Glycine max GLYMA_16G028900 (4-hydroxy-tetrahydrodipicolinate reductase) [A0A368UI10]

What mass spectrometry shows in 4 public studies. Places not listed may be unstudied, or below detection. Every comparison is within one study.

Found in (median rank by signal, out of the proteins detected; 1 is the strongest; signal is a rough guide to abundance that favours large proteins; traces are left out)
- root | #1900 of 5500 (1 study)
- alternative protein food | #1800 of 4300 (1 study)
- radicle | #1500 of 3100 (1 study)
- leaf | #2800 of 7200 (1 study)